TG 16:1_16:1_22:6

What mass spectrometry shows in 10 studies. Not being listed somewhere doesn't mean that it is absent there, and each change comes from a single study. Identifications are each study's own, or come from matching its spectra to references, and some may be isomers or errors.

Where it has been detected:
• ear skin (Mus musculus)  2 studies
• Angus cells (Canis lupus familiaris)  1 study
• CMT27 cells (Canis lupus familiaris)  1 study
• OSA8 cells (Canis lupus familiaris)  1 study
• subcutaneous adipose tissue (Homo sapiens)  1 study
• visceral adipose tissue (Homo sapiens)  1 study
• HCT116 spheroids (Homo sapiens)  1 study
• HT-29 spheroids (Homo sapiens)  1 study
• adipocyte spheroids (Homo sapiens)  1 study
• white adipose tissue (Homo sapiens)  1 study
• skeletal muscle (Mus musculus)  1 study
• blood serum (Mus musculus)  1 study
• liver (Mus musculus)  1 study
• CD8+ T cells (Mus musculus)  1 study

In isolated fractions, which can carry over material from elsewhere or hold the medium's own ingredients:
• skeletal muscle, mitochondria (Mus musculus)  1 study

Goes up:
• cerulenin (IC50, 48 h) vs control, in human HCT 116 colorectal cancer spheroids: 1.9x (n=5)
• obese vs lean, subcutaneous depot, in subcutaneous white adipose tissue pools from humans: 3.6x (n=3)
• obese vs lean, visceral depot, in visceral white adipose tissue pools from humans: 2.2x (n=3)

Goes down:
• deoxycholic acid in drinking water vs plain water, both on chow diet, in serum of adult male C57BL/6 mice: 3.8x (n=11)
• high-fat diet vs chow diet, both with plain water, in serum of adult male C57BL/6 mice: 3.3x (n=11)
• Spade vs wild type at 8 weeks, in ear skin of mice at 8 weeks of age: 1.7x (n=4)
• Spade vs wild type at 10 weeks, in ear skin of mice at 10 weeks of age: 3.7x (n=3)